MDG1 Mdg1p in Candida albicans [A0A1D8PFV7]

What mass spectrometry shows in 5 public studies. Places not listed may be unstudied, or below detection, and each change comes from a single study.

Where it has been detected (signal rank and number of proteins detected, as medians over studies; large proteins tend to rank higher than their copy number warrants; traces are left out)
* cultured cells: #320 of 3600 (3 studies, 210 to 540)
* bone marrow-derived macrophages (Mus musculus with Candida albicans): #900 of 9300 (1 study)

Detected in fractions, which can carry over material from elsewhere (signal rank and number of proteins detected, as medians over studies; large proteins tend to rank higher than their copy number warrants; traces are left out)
* cultured cells, mitochondria: #380 of 2000 (1 study)